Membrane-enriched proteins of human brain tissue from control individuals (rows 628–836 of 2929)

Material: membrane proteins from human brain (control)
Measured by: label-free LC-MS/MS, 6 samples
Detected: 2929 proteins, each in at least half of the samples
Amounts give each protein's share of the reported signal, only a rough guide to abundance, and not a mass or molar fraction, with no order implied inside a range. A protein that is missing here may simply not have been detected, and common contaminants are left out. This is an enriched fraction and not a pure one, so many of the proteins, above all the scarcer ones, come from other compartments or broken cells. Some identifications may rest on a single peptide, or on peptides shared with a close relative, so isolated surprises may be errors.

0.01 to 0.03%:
symbol	accession	description	known_location
ABHD10	Q9NUJ1	Palmitoyl-protein thioesterase ABHD10, mitochondrial	mitochondrion
ACAA2	P42765	3-ketoacyl-CoA thiolase, mitochondrial	mitochondrion
ACAD8	Q9UKU7	Isobutyryl-CoA dehydrogenase, mitochondrial	mitochondrion
ACADVL	P49748	Very long-chain specific acyl-CoA dehydrogenase, mitochondrial	mitochondrion
ACOT13	Q9NPJ3	Acyl-coenzyme A thioesterase 13	cytoplasm and cytosol
ACTR2	P61160	Actin-related protein 2	cytoplasm and cytoskeleton
ACTR3	P61158	Actin-related protein 3	cytoplasm and cytoskeleton
ADAM22	Q9P0K1	Disintegrin and metalloproteinase domain-containing protein 22	cell membrane and cell projection
AFG3L2	Q9Y4W6	Mitochondrial inner membrane m-AAA protease component AFG3L2	mitochondrion
AGK	Q53H12	Acylglycerol kinase, mitochondrial	mitochondrion
AK3	Q9UIJ7	GTP:AMP phosphotransferase AK3, mitochondrial	mitochondrion
ALDH1L1	O75891	Cytosolic 10-formyltetrahydrofolate dehydrogenase	cytoplasm and cytosol
ALDH4A1	P30038	Delta-1-pyrroline-5-carboxylate dehydrogenase, mitochondrial	mitochondrion
ANXA11	P50995	Annexin A11	cytoplasm and melanosome
ANXA2	P07355	Annexin A2	secreted and extracellular space
AP1B1	Q10567	AP-1 complex subunit beta-1	Golgi and cytoplasmic vesicle
APOD	P05090	Apolipoprotein D	secreted
ARF5	P84085	ADP-ribosylation factor 5	Golgi and cytoplasm
ARL6IP5	O75915	PRA1 family protein 3	endoplasmic reticulum and cell membrane
ARL8A	Q96BM9	ADP-ribosylation factor-like protein 8A	late endosome membrane and lysosome
ARPC3	O15145	Actin-related protein 2/3 complex subunit 3	cytoplasm and cytoskeleton
ASAH1	Q13510	Acid ceramidase	lysosome and secreted
BCAP31	P51572	B-cell receptor-associated protein 31	endoplasmic reticulum
BCKDHA	P12694	2-oxoisovalerate dehydrogenase subunit alpha, mitochondrial	mitochondrion
BSN	Q9UPA5	Protein bassoon	cytoplasm and presynaptic active zone
C1QBP	Q07021	Complement component 1 Q subcomponent-binding protein, mitochondrial	mitochondrion and nucleus
CA1	P00915	Carbonic anhydrase 1	cytoplasm
CACYBP	Q9HB71	Calcyclin-binding protein	nucleus and cytoplasm
CAMK2B	Q13554	Calcium/calmodulin-dependent protein kinase type II subunit beta	cytoplasm and cytoskeleton
CAPZA1	P52907	F-actin-capping protein subunit alpha-1	cytoplasm and cytoskeleton
CD200	P41217	OX-2 membrane glycoprotein	cell membrane
CDH2	P19022	Cadherin-2	cell membrane and sarcolemma
CFL2	Q9Y281	Cofilin-2	nucleus and cytoplasm
COX7A2	P14406	Cytochrome c oxidase subunit 7A2, mitochondrial	mitochondrion
COX7A2L	O14548	Cytochrome c oxidase subunit 7A2-like, mitochondrial	mitochondrion
CPNE5	Q9HCH3	Copine-5	perikaryon and cell projection
CRAT	P43155	Carnitine O-acetyltransferase	endoplasmic reticulum and peroxisome
CRIP2	P52943	Cysteine-rich protein 2	
CSRP1	P21291	Cysteine and glycine-rich protein 1	nucleus
CSTB	P04080	Cystatin-B	cytoplasm and nucleus
CYB5B	O43169	Cytochrome b5 type B	mitochondrion
DDB1	Q16531	DNA damage-binding protein 1	cytoplasm and nucleus
DECR1	Q16698	2,4-dienoyl-CoA reductase [(3E)-enoyl-CoA-producing], mitochondrial	mitochondrion
DGLUCY	Q7Z3D6	D-glutamate cyclase, mitochondrial	mitochondrion
DLG4	P78352	Disks large homolog 4	cell membrane and postsynaptic density
DMXL2	Q8TDJ6	DmX-like protein 2	cytoplasmic vesicle and secretory vesicle
DNAJB2	P25686	DnaJ homolog subfamily B member 2	cytoplasm and nucleus
DNM3	Q9UQ16	Dynamin-3	cytoplasm and cytoskeleton
DSTN	P60981	Destrin	
DYNLL2	Q96FJ2	Dynein light chain 2, cytoplasmic	cytoplasm and cytoskeleton
DYNLRB1	Q9NP97	Dynein light chain roadblock-type 1	cytoplasm and cytoskeleton
EEF1B2	P24534	Elongation factor 1-beta	
EPN1	Q9Y6I3	Epsin-1	cytoplasm and cell membrane
ESD	P10768	S-formylglutathione hydrolase	cytoplasm and cytoplasmic vesicle
FABP7	O15540	Fatty acid-binding protein, brain	cytoplasm
FARSA	Q9Y285	Phenylalanine--tRNA ligase alpha subunit	cytoplasm
FARSB	Q9NSD9	Phenylalanine--tRNA ligase beta subunit	cytoplasm
FBXO2	Q9UK22	F-box only protein 2	cytoplasm and microsome membrane
FIS1	Q9Y3D6	Mitochondrial fission 1 protein	mitochondrion and peroxisome
FKBP1A	P62942	Peptidyl-prolyl cis-trans isomerase FKBP1A	cytoplasm and cytosol
FKBP4	Q02790	Peptidyl-prolyl cis-trans isomerase FKBP4	cytoplasm and cytosol
FLNA	P21333	Filamin-A	cytoplasm and cell cortex
FLOT2	Q14254	Flotillin-2	cell membrane and membrane
GABARAPL2	P60520	Gamma-aminobutyric acid receptor-associated protein-like 2	cytoplasmic vesicle and autophagosome
GDPD1	Q8N9F7	Lysophospholipase D GDPD1	cytoplasm and membrane
GGT7	Q9UJ14	Glutathione hydrolase 7	membrane
GMFB	P60983	Glia maturation factor beta	
GNA13	Q14344	Guanine nucleotide-binding protein subunit alpha-13	cell membrane and melanosome
GNB4	Q9HAV0	Guanine nucleotide-binding protein subunit beta-4	
GNB5	O14775	Guanine nucleotide-binding protein subunit beta-5	membrane
GPX4	P36969	Phospholipid hydroperoxide glutathione peroxidase GPX4	mitochondrion and cytoplasm
GRHPR	Q9UBQ7	Glyoxylate reductase/hydroxypyruvate reductase	
GSR	P00390	Glutathione reductase, mitochondrial	mitochondrion and cytoplasm
GSTM2	P28161	Glutathione S-transferase Mu 2	cytoplasm
GSTM3	P21266	Glutathione S-transferase Mu 3	cytoplasm
HACD3	Q9P035	Very-long-chain (3R)-3-hydroxyacyl-CoA dehydratase 3	endoplasmic reticulum
HARS1	P12081	Histidine--tRNA ligase, cytoplasmic	cytoplasm
HBD	P02042	Hemoglobin subunit delta	
HIBADH	P31937	3-hydroxyisobutyrate dehydrogenase, mitochondrial	mitochondrion
HINT3	Q9NQE9	Adenosine 5'-monophosphoramidase HINT3	cytoplasm and nucleus
HNRNPA2B1	P22626	Heterogeneous nuclear ribonucleoproteins A2/B1	nucleus and nucleoplasm
HNRNPU	Q00839	Heterogeneous nuclear ribonucleoprotein U	nucleus and chromosome
HRAS	P01112	GTPase HRas	cell membrane and Golgi
HSPB1	P04792	Heat shock protein beta-1	cytoplasm and nucleus
IARS2	Q9NSE4	Isoleucine--tRNA ligase, mitochondrial	mitochondrion
IGHG1	P01857	Immunoglobulin heavy constant gamma 1	secreted and cell membrane
IGSF21	Q96ID5	Immunoglobulin superfamily member 21	postsynaptic cell membrane
IMMT	Q16891	MICOS complex subunit MIC60	mitochondrion
IPO5	O00410	Importin-5	cytoplasm and nucleus
ITGAV	P06756	Integrin alpha-V	cell membrane and cell junction
ITPR1	Q14643	Inositol 1,4,5-trisphosphate-gated calcium channel ITPR1	endoplasmic reticulum and cytoplasmic vesicle
KCNAB2	Q13303	Voltage-gated potassium channel subunit beta-2	cytoplasm and membrane
KGD4	P82909	Alpha-ketoglutarate dehydrogenase component 4	mitochondrion
LLGL1	Q15334	Lethal(2) giant larvae protein homolog 1	early endosome membrane and Golgi
LONP1	P36776	Lon protease homolog, mitochondrial	mitochondrion
MAL2	Q969L2	Protein MAL2	cell membrane and apical cell membrane
MAP4	P27816	Microtubule-associated protein 4	cytoplasm and cytoskeleton
MAPK3	P27361	Mitogen-activated protein kinase 3	cytoplasm and nucleus
MAPRE2	Q15555	Microtubule-associated protein RP/EB family member 2	cytoplasm and cytoskeleton
MAPRE3	Q9UPY8	Microtubule-associated protein RP/EB family member 3	cytoplasm and cytoskeleton
MARCKSL1	P49006	MARCKS-related protein	cytoplasm and cytoskeleton
MBLAC2	Q68D91	Acyl-coenzyme A thioesterase MBLAC2	endoplasmic reticulum and cell membrane
ME2	P23368	NAD-dependent malic enzyme, mitochondrial	mitochondrion
MIF	P14174	Macrophage migration inhibitory factor	secreted and cytoplasm
MOG	Q16653	Myelin-oligodendrocyte glycoprotein	cell membrane
MTCH2	Q9Y6C9	Mitochondrial carrier homolog 2	mitochondrion
NADK2	Q4G0N4	NAD kinase 2, mitochondrial	mitochondrion
NDRG3	Q9UGV2	Protein NDRG3	
NDUFA11	Q86Y39	NADH dehydrogenase [ubiquinone] 1 alpha subcomplex subunit 11	mitochondrion
NDUFA8	P51970	NADH dehydrogenase [ubiquinone] 1 alpha subcomplex subunit 8	mitochondrion
NDUFB5	O43674	NADH dehydrogenase [ubiquinone] 1 beta subcomplex subunit 5, mitochondrial	mitochondrion
NDUFS8	O00217	NADH dehydrogenase [ubiquinone] iron-sulfur protein 8, mitochondrial	mitochondrion
NEFH	P12036	Neurofilament heavy polypeptide	cytoplasm and cytoskeleton
NFS1	Q9Y697	Cysteine desulfurase	mitochondrion and cytoplasm
NHERF1	O14745	Na(+)/H(+) exchange regulatory cofactor NHE-RF1	cytoplasm and apical cell membrane
NIPSNAP2	O75323	Protein NipSnap homolog 2	mitochondrion
NRXN1	Q9ULB1	Neurexin-1	presynaptic cell membrane
NT5DC3	Q86UY8	5'-nucleotidase domain-containing protein 3	
PADI2	Q9Y2J8	Protein-arginine deiminase type-2	cytoplasm
PCBP2	Q15366	Poly(rC)-binding protein 2	nucleus and cytoplasm
PCDH1	Q08174	Protocadherin-1	cell junction and cell membrane
PDIA4	P13667	Protein disulfide-isomerase A4	endoplasmic reticulum and melanosome
PDXP	Q96GD0	Chronophin	cytoplasm and cytosol
PEA15	Q15121	Astrocytic phosphoprotein PEA-15	cytoplasm
PHYHIPL	Q96FC7	Phytanoyl-CoA hydroxylase-interacting protein-like	
PI4KA	P42356	Phosphatidylinositol 4-kinase alpha	cytoplasm and cell membrane
PIN1	Q13526	Peptidyl-prolyl cis-trans isomerase NIMA-interacting 1	nucleus and cytoplasm
PIP4K2A	P48426	Phosphatidylinositol 5-phosphate 4-kinase type-2 alpha	cell membrane and nucleus
PITRM1	Q5JRX3	Presequence protease, mitochondrial	mitochondrion
PLD3	Q8IV08	5'-3' exonuclease PLD3	endoplasmic reticulum and lysosome
PLXNA4	Q9HCM2	Plexin-A4	cell membrane
PPIB	P23284	Peptidyl-prolyl cis-trans isomerase B	virion and endoplasmic reticulum
PPP1R7	Q15435	Protein phosphatase 1 regulatory subunit 7	nucleus
PPP3CC	P48454	Serine/threonine-protein phosphatase 2B catalytic subunit gamma isoform	mitochondrion
PRPSAP2	O60256	Phosphoribosyl pyrophosphate synthase-associated protein 2	
PSMA7	O14818	Proteasome subunit alpha type-7	cytoplasm and nucleus
PSMB3	P49720	Proteasome subunit beta type-3	cytoplasm and nucleus
PSMB5	P28074	Proteasome subunit beta type-5	cytoplasm and nucleus
PTPA	Q15257	Serine/threonine-protein phosphatase 2A activator	cytoplasm and nucleus
PTPN11	Q06124	Tyrosine-protein phosphatase non-receptor type 11	cytoplasm and nucleus
PTPRD	P23468	Receptor-type tyrosine-protein phosphatase delta	membrane
PURA	Q00577	Transcriptional activator protein Pur-alpha	nucleus
RAB27B	O00194	Ras-related protein Rab-27B	membrane and late endosome
RAB35	Q15286	Ras-related protein Rab-35	cell membrane and membrane
RAB4B	P61018	Ras-related protein Rab-4B	cell membrane and early endosome membrane
RAB6A	P20340	Ras-related protein Rab-6A	Golgi and cytoplasmic vesicle
RANBP6	O60518	Ran-binding protein 6	cytoplasm and nucleus
RAP1GDS1	P52306	Rap1 GTPase-GDP dissociation stimulator 1	cytoplasm and cytosol
RAP2A	P10114	Ras-related protein Rap-2a	midbody and cell projection
RDX	P35241	Radixin	cell membrane and cytoplasm
RGS7	P49802	Regulator of G-protein signaling 7	cytoplasm and cytosol
RPH3A	Q9Y2J0	Rabphilin-3A	cytoplasmic vesicle and secretory vesicle
S100B	P04271	Protein S100-B	cytoplasm and nucleus
SCCPDH	Q8NBX0	Saccharopine dehydrogenase-like oxidoreductase	
SCG3	Q8WXD2	Secretogranin-3	cytoplasmic vesicle and secretory vesicle
SCN2A	Q99250	Sodium channel protein type 2 subunit alpha	cell membrane
SCO1	O75880	Protein SCO1 homolog, mitochondrial	mitochondrion
SEPTIN6	Q14141	Septin-6	cytoplasm and cytoskeleton
SFXN5	Q8TD22	Sideroflexin-5	mitochondrion
SGIP1	Q9BQI5	SH3-containing GRB2-like protein 3-interacting protein 1	membrane and clathrin-coated pit
SLC12A2	P55011	Solute carrier family 12 member 2	basolateral cell membrane
SLC24A2	Q9UI40	Sodium/potassium/calcium exchanger 2	cell membrane
SLC32A1	Q9H598	Vesicular inhibitory amino acid transporter	cytoplasmic vesicle membrane and presynapse
SLC7A14	Q8TBB6	Solute carrier family 7 member 14	lysosome
SLC7A5	Q01650	Large neutral amino acids transporter small subunit 1	apical cell membrane and cell membrane
SLC8A1	P32418	Sodium/calcium exchanger 1	cell membrane
SSBP1	Q04837	Single-stranded DNA-binding protein, mitochondrial	mitochondrion
STOM	P27105	Stomatin	cell membrane and cytoplasm
STX7	O15400	Syntaxin-7	early endosome membrane
STXBP5	Q5T5C0	Syntaxin-binding protein 5	cytoplasm and cell membrane
SYNPO	Q8N3V7	Synaptopodin	cytoplasm and cytoskeleton
TAGLN	Q01995	Transgelin	cytoplasm
TOLLIP	Q9H0E2	Toll-interacting protein	cytoplasm and endosome
TPPP3	Q9BW30	Tubulin polymerization-promoting protein family member 3	cytoplasm and cytoskeleton
TPRG1L	Q5T0D9	Tumor protein p63-regulated gene 1-like protein	cytoplasmic vesicle and secretory vesicle
TUFM	P49411	Elongation factor Tu, mitochondrial	mitochondrion
UGGT1	Q9NYU2	UDP-glucose:glycoprotein glucosyltransferase 1	endoplasmic reticulum
UGP2	Q16851	UTP--glucose-1-phosphate uridylyltransferase	cytoplasm
USP14	P54578	Ubiquitin carboxyl-terminal hydrolase 14	cytoplasm and cell membrane
USP5	P45974	Ubiquitin carboxyl-terminal hydrolase 5	cytoplasm and stress granule
VAPB	O95292	Vesicle-associated membrane protein-associated protein B/C	endoplasmic reticulum
VAT1L	Q9HCJ6	Synaptic vesicle membrane protein VAT-1 homolog-like	
VDAC3	Q9Y277	Non-selective voltage-gated ion channel VDAC3	mitochondrion and membrane
VPS13D	Q5THJ4	Intermembrane lipid transfer protein VPS13D	
VPS18	Q9P253	Vacuolar protein sorting-associated protein 18 homolog	late endosome membrane and lysosome
YKT6	O15498	Synaptobrevin homolog YKT6	cytoplasm and cytosol

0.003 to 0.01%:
gene	protein_id	name	known_location
AAK1	Q2M2I8	AP2-associated protein kinase 1	cell membrane and membrane
ASAP2	O43150	Arf-GAP with SH3 domain, ANK repeat and PH domain-containing protein 2	cytoplasm and Golgi
ATP5MJ	P56378	ATP synthase F(0) complex subunit j, mitochondrial	mitochondrion
BCAS1	O75363	Breast carcinoma-amplified sequence 1	cytoplasm
COPS4	Q9BT78	COP9 signalosome complex subunit 4	cytoplasm and nucleus
DLG2	Q15700	Disks large homolog 2	cell membrane and postsynaptic density
DTD1	Q8TEA8	D-aminoacyl-tRNA deacylase 1	nucleus and cytoplasm
GGCT	O75223	Gamma-glutamylcyclotransferase	
HEBP1	Q9NRV9	Heme-binding protein 1	cytoplasm
ITGB1	P05556	Integrin beta-1	cell membrane and cell projection
KIAA0513	O60268	Uncharacterized protein KIAA0513	cytoplasm
LAMP1	P11279	Lysosome-associated membrane glycoprotein 1	lysosome and endosome membrane
LGALS3	P17931	Galectin-3	cytoplasm and nucleus
NUCB1	Q02818	Nucleobindin-1	Golgi and cytoplasm
PAFAH1B2	P68402	Platelet-activating factor acetylhydrolase IB subunit alpha2	cytoplasm
PHF24	Q9UPV7	PHD finger protein 24	
PRKCB	P05771	Protein kinase C beta type	cytoplasm and nucleus
RIDA	P52758	2-iminobutanoate/2-iminopropanoate deaminase	cytoplasm and nucleus
RPL13A	P40429	Large ribosomal subunit protein uL13	cytoplasm
S100A13	Q99584	Protein S100-A13	cytoplasm and secreted
SH3GLB1	Q9Y371	Endophilin-B1	cytoplasm and Golgi
STUM	Q69YW2	Protein stum homolog	membrane
TBCB	Q99426	Tubulin-folding cofactor B	cytoplasm and cytoskeleton